# CNBP CCHC-type zinc finger nucleic acid binding protein in Drosophila melanogaster

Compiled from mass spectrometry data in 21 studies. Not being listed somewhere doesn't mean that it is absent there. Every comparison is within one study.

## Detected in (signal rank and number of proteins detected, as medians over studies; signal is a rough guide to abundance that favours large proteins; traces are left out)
  preblastoderm embryo extract  rank 280 of 2500 (1 study)
  embryo  rank 320 of 1600 (1 study)
  male accessory gland  rank 400 of 1500 (1 study)
  whole body  rank 780 of 4900 (2 studies, 520 to 1000)
  head  rank 830 of 4600 (4 studies, 250 to 1400)
  larva  rank 1000 of 5000 (1 study)
  testis  rank 1100 of 5700 (1 study)
  midgut  rank 870 of 1900 (2 studies, 820 to 910)
  flight muscle  rank 940 of 2200 (1 study)
  female reproductive tract  rank 820 of 1700 (1 study)
  prepupa  rank 4700 of 6900 (1 study)

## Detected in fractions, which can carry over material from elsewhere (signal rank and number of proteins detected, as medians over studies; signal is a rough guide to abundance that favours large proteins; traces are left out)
  embryo, nucleus  rank 110 of 3600 (1 study)
  ovarian somatic cells, chromatin  rank 65 of 690 (1 study)
  brain, mitochondria  rank 320 of 2000 (1 study)
  Kc167 cells, nucleus  rank 440 of 3600 (1 study)

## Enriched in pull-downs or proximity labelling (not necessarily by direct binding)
  cytosolic V5-TurboID vs lacZ without TurboID — NeutrAvidin pull-downs of biotinylated proteins from fat body of Drosophila melanogaster larvae 6 h after wing imaginal disc ablation — 18-fold (n=3)
  cytosolic V5-TurboID vs lacZ without TurboID — NeutrAvidin pull-downs of biotinylated proteins from fat body of Drosophila melanogaster larvae 0 h after wing imaginal disc ablation — 13-fold (n=3)
  H2A.Z-FlagHA pull-down vs control pull-down — anti-FLAG pull-downs from Drosophila melanogaster ovaries — quantified only in H2A.Z bait (n=3)
  poly(I:C) vs poly(C) — nucleic acid affinity pull-downs from lysates of Drosophila melanogaster S2 cells — 240-fold (n=4)
  SmD3::HA pull-down vs no-tag control — anti-HA pull-downs from wing imaginal discs of third-instar Drosophila melanogaster larvae — 6.6-fold (n=4)